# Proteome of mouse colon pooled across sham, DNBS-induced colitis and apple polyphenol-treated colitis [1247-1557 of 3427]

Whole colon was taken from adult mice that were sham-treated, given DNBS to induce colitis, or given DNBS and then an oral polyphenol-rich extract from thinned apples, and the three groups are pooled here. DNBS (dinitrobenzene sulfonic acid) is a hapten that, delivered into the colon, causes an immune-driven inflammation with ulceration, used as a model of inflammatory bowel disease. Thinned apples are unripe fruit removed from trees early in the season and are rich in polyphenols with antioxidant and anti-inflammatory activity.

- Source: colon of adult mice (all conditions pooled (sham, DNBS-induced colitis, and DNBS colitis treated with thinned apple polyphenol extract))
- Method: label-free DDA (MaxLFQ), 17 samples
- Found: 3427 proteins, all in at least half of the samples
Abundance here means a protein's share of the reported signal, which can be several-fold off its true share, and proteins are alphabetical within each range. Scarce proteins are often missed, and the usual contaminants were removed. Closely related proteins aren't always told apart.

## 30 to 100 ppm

| gene | accession |
| --- | --- |
| Acbd3 | Q8BMP6 |
| Acot2 | Q9QYR9 |
| Acp1 | Q9D358 |
| Acsl1 | P41216 |
| Acss2 | Q9QXG4 |
| Actl6a | Q9Z2N8 |
| Actr1a | P61164 |
| Ada | P03958 |
| Add3 | Q9QYB5 |
| Adss2 | P46664 |
| Afg3l2 | Q8JZQ2 |
| Ak1 | Q9R0Y5 |
| Akr7a2 | Q8CG76 |
| Aldh7a1 | Q9DBF1 |
| Ankfy1 | Q810B6 |
| Anp32e | P97822 |
| Anpep | P97449 |
| Anxa13 | Q99JG3 |
| Ap1m2 | Q9WVP1 |
| Ap3b1 | Q9Z1T1 |
| Ap3d1 | O54774 |
| Api5 | O35841 |
| Apool | Q78IK4 |
| Appl2 | Q8K3G9 |
| Arfgap3 | Q9D8S3 |
| Arfgef2 | A2A5R2 |
| Arfip1 | G5E8V9 |
| Arl8b | Q9CQW2 |
| As3mt | Q91WU5 |
| Asah1 | Q9WV54 |
| Asph | Q8BSY0 |
| Atad3a | Q925I1 |
| Atox1 | O08997 |
| Atp2b1 | G5E829 |
| Atp6v1e1 | P50518 |
| Atp6v1h | Q8BVE3 |
| B2m | P01887 |
| Bub3 | Q9WVA3 |
| C1galt1c1 | Q9JMG2 |
| C4b | P01029 |
| Cab39 | Q06138 |
| Cant1 | Q8VCF1 |
| Casp1 | P29452 |
| Ccar2 | Q8VDP4 |
| Ccdc47 | Q9D024 |
| Cd81 | P35762 |
| Cd9 | P40240 |
| Ceacam1 | P31809 |
| Cenpv | Q9CXS4 |
| Ces2e | Q8BK48 |
| Chmp4b | Q9D8B3 |
| Cldn7 | Q9Z261 |
| Cnn2 | Q08093 |
| Cnn3 | Q9DAW9 |
| Cnnm4 | Q69ZF7 |
| Cog1 | Q9Z160 |
| Col15a1 | O35206 |
| Comt | O88587 |
| Copg2 | Q9QXK3 |
| Cops2 | P61202 |
| Cops3 | O88543 |
| Cops4 | O88544 |
| Copz1 | P61924 |
| Cox5b | P19536 |
| Cracdl | E9Q3M9 |
| Creld2 | Q9CYA0 |
| Crk | Q64010 |
| Ctbp1 | O88712 |
| Cth | Q8VCN5 |
| Ctps1 | P70698 |
| Cyp51a1 | Q8K0C4 |
| Dad1 | P61804 |
| Dazap1 | Q9JII5 |
| Ddah2 | Q99LD8 |
| Ddt | O35215 |
| Ddx39a | Q8VDW0 |
| Dek | Q7TNV0 |
| Dhrs1 | Q99L04 |
| Diaph1 | O08808 |
| Dmd | P11531 |
| Dnajc10 | Q9DC23 |
| Dnajc13 | G3X922 |
| Dsc2 | P55292 |
| Dync1li1 | Q8R1Q8 |
| Dync1li2 | Q6PDL0 |
| Ech1 | O35459 |
| Eea1 | Q8BL66 |
| Eif1 | P48024 |
| Eif2a | Q8BJW6 |
| Eif3k | Q9DBZ5 |
| Eif4a2 | P10630 |
| Eif4e | P63073 |
| Eif4g2 | G3XA17 |
| Eif5b | Q05D44 |
| Elob | P62869 |
| Eml1 | Q05BC3 |
| Eno3 | P21550 |
| Epb41l2 | O70318 |
| Ero1a | Q8R180 |
| Ewsr1 | Q61545 |
| Fabp5 | Q05816 |
| Faf2 | Q3TDN2 |
| Fam114a1 | Q9D281 |
| Fam3b | Q9D309 |
| Fau | P62862 |
| Fermt1 | P59113 |
| Fis1 | Q9CQ92 |
| Fmo2 | Q8K2I3 |
| Galnt4 | O08832 |
| Gdpd1 | Q9CRY7 |
| Get3 | O54984 |
| Glrx3 | Q9CQM9 |
| Gls | D3Z7P3 |
| Gmppa | Q922H4 |
| Gnai3 | Q9DC51 |
| Gnao1 | P18872 |
| Gnas | P63094 |
| Gnpnat1 | Q9JK38 |
| Gpx3 | P46412 |
| Grb2 | Q60631 |
| Gstk1 | Q9DCM2 |
| Gstt2 | Q61133 |
| Gstt3 | Q99L20 |
| Guk1 | E9Q7K1 |
| H2-Aa | P04227 |
| H2-L | P01897 |
| Hibch | Q8QZS1 |
| Hnrnpll | Q921F4 |
| Hnrnpr | Q8VHM5 |
| Hnrnpul1 | Q8VDM6 |
| Hspa2 | P17156 |
| Huwe1 | Q7TMY8 |
| Ide | Q9JHR7 |
| Idi1 | P58044 |
| Igf2r | Q07113 |
| Ilf2 | Q9CXY6 |
| Isoc2a | P85094 |
| Itga2 | Q62469 |
| Itga3 | Q62470 |
| Itgam | P05555 |
| Itgav | P43406 |
| Itgb2 | P11835 |
| Itln1 | O88310 |
| Itpr3 | P70227 |
| Ivd | Q9JHI5 |
| Jchain | P01592 |
| Kif13b | E9Q4K7 |
| Kpna4 | O35343 |
| L1cam | A2AFG7 |
| Lamp1 | P11438 |
| Lbr | Q3U9G9 |
| Lrba | Q9ESE1 |
| Ltbp4 | Q8K4G1 |
| Ltf | P08071 |
| Lypla2 | Q9WTL7 |
| Magt1 | Q9CQY5 |
| Mapre2 | Q8R001 |
| Mat2b | Q99LB6 |
| Mcm3 | P25206 |
| Mcm5 | P49718 |
| Mcm7 | Q61881 |
| Mcptl/Mcpt9 | Q00356 |
| Mdp1 | Q9D967 |
| Metap1 | Q8BP48 |
| Metap2 | O08663 |
| Mgst1 | Q91VS7 |
| Mia3 | Q8BI84 |
| Misp | Q9D279 |
| Mpc2 | Q9D023 |
| Mta2 | Q9R190 |
| Mtap | Q9CQ65 |
| Mtco1 | P00397 |
| Mtnd4 | P03911 |
| Mtnd5 | P03921 |
| Myadm | O35682 |
| Myo15b | I7HPW8 |
| Myo18a | Q9JMH9 |
| Myo1b | P46735 |
| Naa15 | Q80UM3 |
| Nampt | Q99KQ4 |
| Naxd | Q9CZ42 |
| Naxe | Q8K4Z3 |
| Ndufa2 | Q9CQ75 |
| Ndufa5 | Q9CPP6 |
| Ndufb11 | O09111 |
| Ndufb6 | Q3UIU2 |
| Ndufb7 | Q9CR61 |
| Ndufc2 | Q9CQ54 |
| Ndufs4 | Q9CXZ1 |
| Ndufs6 | P52503 |
| Ndufs8 | Q8K3J1 |
| Nherf1 | P70441 |
| Nomo1 | Q6GQT9 |
| Npc2 | Q9Z0J0 |
| Nptn | P97300 |
| Nsdhl | Q9R1J0 |
| Nsun2 | Q1HFZ0 |
| Nt5c | Q9JM14 |
| Nt5c3a | Q9D020 |
| Nudc | O35685 |
| Nup85 | Q8R480 |
| Oas1a | P11928 |
| Opa1 | P58281 |
| Osbp | Q3B7Z2 |
| Ostf1 | Q62422 |
| P01631 | P01631 |
| Pafah1b2 | Q61206 |
| Pcbd1 | P61458 |
| Pck1 | Q9Z2V4 |
| Pde2a | Q922S4 |
| Pdgfrb | P05622 |
| Pepd | Q11136 |
| Picalm | Q7M6Y3 |
| Pitrm1 | Q8K411 |
| Pklr | P53657 |
| Plbd1 | Q8VCI0 |
| Plcd1 | Q8R3B1 |
| Plpbp | Q9Z2Y8 |
| Pold1 | P52431 |
| Ppp1ca | P62137 |
| Ppp2r2a | Q6P1F6 |
| Prkacb | P68181 |
| Prkcd | P28867 |
| Psmb7 | P70195 |
| Psmd8 | Q9CX56 |
| Ptbp3 | Q8BHD7 |
| Ptgr3 | Q8BGC4 |
| Ptgs1 | P22437 |
| Ptms | Q9D0J8 |
| Ptpa | P58389 |
| Ptpn6 | P29351 |
| Puf60 | Q3UEB3 |
| Purb | O35295 |
| Pxn | Q8VI36 |
| Pycr2 | Q922Q4 |
| Rab3gap2 | Q8BMG7 |
| Ralb | Q9JIW9 |
| Raly | Q64012 |
| Rangap1 | P46061 |
| Rbbp9 | O88851 |
| Rbm39 | Q8VH51 |
| Rbm47 | Q91WT8 |
| Reep5 | G3X8R0 |
| Rer1 | Q9CQU3 |
| Rhog | P84096 |
| Rps6ka3 | P18654 |
| Rtn3 | Q9ES97 |
| Ruvbl2 | Q9WTM5 |
| S100a8 | P27005 |
| Sae1 | Q9R1T2 |
| Sar1b | Q9CQC9 |
| Serpina3n | Q91WP6 |
| Sf3a3 | Q9D554 |
| Sh3bgrl3 | Q91VW3 |
| Slc16a1 | P53986 |
| Slc1a5 | P51912 |
| Slc25a13 | Q9QXX4 |
| Slc25a20 | Q9Z2Z6 |
| Slc25a35 | Q5SWT3 |
| Smc1a | Q9CU62 |
| Smc3 | Q9CW03 |
| Smyd5 | Q3TYX3 |
| Snrnp70 | Q62376 |
| Snrpa | Q62189 |
| Snrpe | P62305 |
| Snrpf | P62307 |
| Snx12 | O70493 |
| Snx6 | Q6P8X1 |
| Spcs1 | Q9D958 |
| Spcs3 | Q6ZWQ7 |
| Srp54 | P14576 |
| Srp68 | Q8BMA6 |
| Srpra | Q9DBG7 |
| Srprb | P47758 |
| Srrt | Q99MR6 |
| Srsf5 | O35326 |
| Ssr1 | Q9CY50 |
| Ssr3 | Q9DCF9 |
| Ssrp1 | Q08943 |
| St3gal6 | Q8VIB3 |
| Stim1 | P70302 |
| Stoml2 | Q99JB2 |
| Sub1 | P11031 |
| Sult1b1 | Q9QWG7 |
| Sult1d1 | Q3UZZ6 |
| Tfrc | Q62351 |
| Thop1 | Q8C1A5 |
| Thy1 | P01831 |
| Tln2 | Q71LX4 |
| Tmed3 | Q78IS1 |
| Tmem43 | Q9DBS1 |
| Tmod3 | Q9JHJ0 |
| Tomm70 | Q9CZW5 |
| Top1 | Q04750 |
| Top2b | Q64511 |
| Tpd52l2 | Q9CYZ2 |
| Tra2b | P62996 |
| Tsn | Q62348 |
| Tubb3 | Q9ERD7 |
| U2af1/U2af1l4 | Q9D883 |
| Uba5 | Q8VE47 |
| Ube2i | P63280 |
| Uchl1 | Q9R0P9 |
| Ufl1 | Q8CCJ3 |
| Ufm1 | P61961 |
| Unc45a | Q99KD5 |
| Usp7 | Q6A4J8 |
| Usp9x | P70398 |
| Utrn | E9Q6R7 |
| Vps29 | Q9QZ88 |
| Vps4b | P46467 |